== BT_2269 SusD homolog in Bacteroides thetaiotaomicron ==

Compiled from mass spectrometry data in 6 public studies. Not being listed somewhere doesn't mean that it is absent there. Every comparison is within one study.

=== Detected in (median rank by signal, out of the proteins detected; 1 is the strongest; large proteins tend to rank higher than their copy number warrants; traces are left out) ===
• cultured cells — #800 of 1900 (4 studies, 94 to 1000)
• cultured cells (Bacteroides thetaiotaomicron with Agathobacter rectalis) — #1000 of 2000 (1 study)

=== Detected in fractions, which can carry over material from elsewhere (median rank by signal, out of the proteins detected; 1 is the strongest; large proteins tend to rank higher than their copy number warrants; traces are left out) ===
• cultured cells, membranes — #91 of 3200 (1 study)
• cultured cells, outer membrane vesicles — #110 of 760 (1 study)

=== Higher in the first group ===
• outer membrane vesicles from cultures of Bacteroides thetaiotaomicron VPI-5482 | glucose-6-phosphate dehydrogenase (BT1221) deletion vs wild type | 8.6-fold (n=5)

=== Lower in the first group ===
• Bacteroides thetaiotaomicron VPI-5482 cultures in minimal medium | egg-white protein vs glucose as sole carbon source | 3.1-fold (n=3)
• Bacteroides thetaiotaomicron VPI-5482 cultures in minimal medium | mucin vs glucose as sole carbon source | 2.5-fold (n=3)
• Bacteroides thetaiotaomicron VPI-5482 cultures in minimal medium | soy protein vs glucose as sole carbon source | 2.8-fold (n=3)
• Bacteroides thetaiotaomicron VPI-5482 cultures in minimal medium | egg-white protein vs yeast protein as sole carbon source | 2.2-fold (n=4)
• whole cells of Bacteroides thetaiotaomicron VPI-5482 | ppGpp0 in rokA deletion vs rokA deletion alone | 1.7-fold (n=5)